== PG 14:0_16:1 ==

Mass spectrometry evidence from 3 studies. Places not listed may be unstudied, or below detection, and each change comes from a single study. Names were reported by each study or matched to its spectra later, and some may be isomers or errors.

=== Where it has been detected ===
- A549 cells (Homo sapiens) — 1 study
- A549 cells (Homo sapiens with Rickettsia parkeri) — 1 study
- cultured cells (Mycoplasma mycoides) — 1 study

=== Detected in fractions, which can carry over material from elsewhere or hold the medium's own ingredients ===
- skeletal muscle, mitochondria (Mus musculus) — 1 study